== Small molecules in serum of healthy fasted pet dogs, positive-mode LC-MS ==

Serum was collected by venipuncture from healthy client-owned dogs of various breeds after a fast and analysed by reversed-phase liquid chromatography with positive-mode electrospray mass spectrometry. These dogs were the controls in a study of naturally occurring canine diabetes, a possible model of human type 1 diabetes.

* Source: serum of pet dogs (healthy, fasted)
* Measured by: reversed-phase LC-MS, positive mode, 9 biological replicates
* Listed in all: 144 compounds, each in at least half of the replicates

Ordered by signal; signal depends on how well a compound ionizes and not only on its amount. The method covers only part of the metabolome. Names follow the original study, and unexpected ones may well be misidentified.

{"name": "Betaine", "detected in": "9/9"}
{"name": "Proline", "detected in": "9/9"}
{"name": "Leucine", "detected in": "9/9"}
{"name": "Tryptophan", "detected in": "9/9"}
{"name": "Phenylalanine", "detected in": "9/9"}
{"name": "Creatinine", "detected in": "9/9"}
{"name": "Hexose", "detected in": "9/9"}
{"name": "Glutamine", "detected in": "9/9"}
{"name": "Isoleucine", "detected in": "9/9"}
{"name": "Carnitine", "detected in": "9/9"}
{"name": "Methylhistidine", "detected in": "9/9"}
{"name": "Arginine", "detected in": "9/9"}
{"name": "Citrulline", "detected in": "9/9"}
{"name": "Methionine sulfoxide", "detected in": "9/9"}
{"name": "Tyrosine or 2-Hydroxyphenylalanine", "detected in": "9/9"}
{"name": "Creatine", "detected in": "9/9"}
{"name": "Choline", "detected in": "9/9"}
{"name": "Methionine", "detected in": "9/9"}
{"name": "Histidine", "detected in": "9/9"}
{"name": "Threonine or Homoserine", "detected in": "9/9"}
{"name": "Carnosine", "detected in": "9/9"}
{"name": "N6,N6,N6-Trimethyllysine", "detected in": "9/9"}
{"name": "Allantoin", "detected in": "9/9"}
{"name": "Alanine or Sarcosine", "detected in": "9/9"}
{"name": "Anserine", "detected in": "9/9"}
{"name": "Pyroglutamic acid", "detected in": "9/9"}
{"name": "Deoxycarnitine or Butyrobetaine", "detected in": "9/9"}
{"name": "GABA or 2-Aminoisobutyric acid or 3-Aminoisobutyric acid", "detected in": "9/9"}
{"name": "Hypoxanthine", "detected in": "9/9"}
{"name": "Kynurenic acid", "detected in": "9/9"}
{"name": "LPC 18:0", "detected in": "9/9"}
{"name": "N1-Methylnicotinamide", "detected in": "9/9"}
{"name": "6-Deoxyhexose", "detected in": "9/9"}
{"name": "N-Methylaspartic acid or O-Acetylserine or Glutamic acid", "detected in": "9/9"}
{"name": "Serotonin", "detected in": "9/9"}
{"name": "Erythritol", "detected in": "9/9"}
{"name": "Inosine", "detected in": "9/9"}
{"name": "Kynurenine", "detected in": "9/9"}
{"name": "5-Aminolevulinic acid or 4-Hydroxyproline", "detected in": "9/9"}
{"name": "5-Hydroxymethylfurfural", "detected in": "9/9"}
{"name": "Glycerophosphocholine", "detected in": "9/9"}
{"name": "Glucosamine or Mannosamine", "detected in": "9/9"}
{"name": "Pipecolic acid", "detected in": "9/9"}
{"name": "Uric acid", "detected in": "9/9"}
{"name": "Guanidinoacetic acid", "detected in": "9/9"}
{"name": "CAR 3:0", "detected in": "9/9"}
{"name": "Taurine", "detected in": "9/9"}
{"name": "Pyridoxamine", "detected in": "9/9"}
{"name": "CAR 5:0", "detected in": "9/9"}
{"name": "Lysine", "detected in": "9/9"}
{"name": "Guanosine", "detected in": "9/9"}
{"name": "Nicotinamide", "detected in": "9/9"}
{"name": "4-Guanidinobutanoic acid", "detected in": "9/9"}
{"name": "Aminoadipic acid or N-Methylglutamic acid", "detected in": "9/9"}
{"name": "Citric acid", "detected in": "9/9"}
{"name": "Pyridoxal", "detected in": "9/9"}
{"name": "Pantothenic acid", "detected in": "9/9"}
{"name": "Guanine", "detected in": "9/9"}
{"name": "Cytidine", "detected in": "9/9"}
{"name": "Isocytosine", "detected in": "9/9"}
{"name": "3-Ureidopropionic acid", "detected in": "9/9"}
{"name": "Asparagine", "detected in": "9/9"}
{"name": "LPC 16:0", "detected in": "9/9"}
{"name": "Urocanic acid", "detected in": "9/9"}
{"name": "Spermidine", "detected in": "9/9"}
{"name": "Serine", "detected in": "9/9"}
{"name": "Isobutyrylcarnitine or Butyrylcarnitine", "detected in": "9/9"}
{"name": "LPE 18:0", "detected in": "9/9"}
{"name": "3-Methylhistamine", "detected in": "9/9"}
{"name": "Imidazoleacetic acid", "detected in": "9/9"}
{"name": "Taurocholic acid", "detected in": "9/9"}
{"name": "Glycine", "detected in": "9/9"}
{"name": "LPC 18:1", "detected in": "9/9"}
{"name": "LL-2,6-Diaminopimelic acid", "detected in": "9/9"}
{"name": "O-Acetylserine or N-Acetylserine", "detected in": "9/9"}
{"name": "Thiamine", "detected in": "9/9"}
{"name": "Hippuric acid", "detected in": "9/9"}
{"name": "LPC 16:1", "detected in": "9/9"}
{"name": "Methyl beta-D-galactoside", "detected in": "9/9"}
{"name": "LPE 20:4", "detected in": "9/9"}
{"name": "LPE 18:1", "detected in": "9/9"}
{"name": "Anthranilic acid", "detected in": "9/9"}
{"name": "Ornithine", "detected in": "9/9"}
{"name": "Aspartic acid", "detected in": "9/9"}
{"name": "5-Aminolevulinic acid", "detected in": "9/9"}
{"name": "N-alpha-Acetyllysine", "detected in": "9/9"}
{"name": "Dihydrouracil", "detected in": "9/9"}
{"name": "N-Acetylalanine", "detected in": "9/9"}
{"name": "Methyl indole-3-acetate", "detected in": "9/9"}
{"name": "Phosphocholine", "detected in": "9/9"}
{"name": "Hexitol", "detected in": "9/9"}
{"name": "5-Methylcytosine", "detected in": "9/9"}
{"name": "LPC 22:6", "detected in": "9/9"}
{"name": "Riboflavin", "detected in": "9/9"}
{"name": "Succinic acid", "detected in": "9/9"}
{"name": "N-Acetylputrescine", "detected in": "9/9"}
{"name": "Uracil", "detected in": "9/9"}
{"name": "Lactic acid", "detected in": "9/9"}
{"name": "Putrescine", "detected in": "9/9"}
{"name": "N-Acetylaspartic acid", "detected in": "9/9"}
{"name": "CAR 8:0", "detected in": "9/9"}
{"name": "5-Hydroxytryptophan", "detected in": "9/9"}
{"name": "Pentose", "detected in": "9/9"}
{"name": "D-Malic acid", "detected in": "9/9"}
{"name": "6-Quinolinecarboxylic acid", "detected in": "9/9"}
{"name": "Xanthurenic acid", "detected in": "9/9"}
{"name": "Pantolactone or 2-Hydroxyphenylacetic acid", "detected in": "9/9"}
{"name": "Cysteine", "detected in": "9/9"}
{"name": "N1-Methyl-4-pyridone-5-carboxamide", "detected in": "9/9"}
{"name": "N-Acetylserotonin", "detected in": "9/9"}
{"name": "5-Hydroxyindoleacetic acid", "detected in": "9/9"}
{"name": "Ethylmalonic acid", "detected in": "9/9"}
{"name": "Glycylleucine", "detected in": "9/9"}
{"name": "Taurochenodeoxycholic acid or Taurodeoxycholic acid", "detected in": "9/9"}
{"name": "LPE 22:6", "detected in": "9/9"}
{"name": "N-Acetylglutamic acid", "detected in": "9/9"}
{"name": "Cystine", "detected in": "9/9"}
{"name": "N-Formylkynurenine", "detected in": "9/9"}
{"name": "UMP", "detected in": "9/9"}
{"name": "CAR 10:0", "detected in": "9/9"}
{"name": "2,4-Dihydroxyacetophenone", "detected in": "9/9"}
{"name": "Homocysteine thiolactone", "detected in": "8/9"}
{"name": "N-Acetylarginine", "detected in": "9/9"}
{"name": "4-Hydroxybenzoic acid", "detected in": "9/9"}
{"name": "Tauroursodeoxycholic acid", "detected in": "9/9"}
{"name": "Isocitric acid", "detected in": "9/9"}
{"name": "5-Hydroxy-N-formylkynurenine", "detected in": "9/9"}
{"name": "Glutathione disulfide", "detected in": "9/9"}
{"name": "CAR 12:0", "detected in": "9/9"}
{"name": "Quinic acid", "detected in": "8/9"}
{"name": "2-Hydroxyglutaric acid", "detected in": "9/9"}
{"name": "CAR 14:0", "detected in": "9/9"}
{"name": "N1-Methyl-2-pyridone-5-carboxamide", "detected in": "9/9"}
{"name": "Taurodeoxycholic acid or Taurochenodeoxycholic acid", "detected in": "9/9"}
{"name": "5-Hydroxylysine", "detected in": "9/9"}
{"name": "3-Methyl-2-oxindole", "detected in": "9/9"}
{"name": "Homocystine", "detected in": "9/9"}
{"name": "2'-Deoxyguanosine or Adenosine", "detected in": "9/9"}
{"name": "Uridine", "detected in": "9/9"}
{"name": "2,6-Dimethylheptanoylcarnitine", "detected in": "9/9"}
{"name": "Cholic acid", "detected in": "5/9"}
{"name": "N-Formylmethionine", "detected in": "9/9"}
{"name": "Glycoursodeoxycholic acid", "detected in": "9/9"}
{"name": "Hydroxyhippuric acid", "detected in": "6/9"}

Betaine, proline, leucine, tryptophan, phenylalanine and creatinine give the strongest signals, with carnitine also prominent.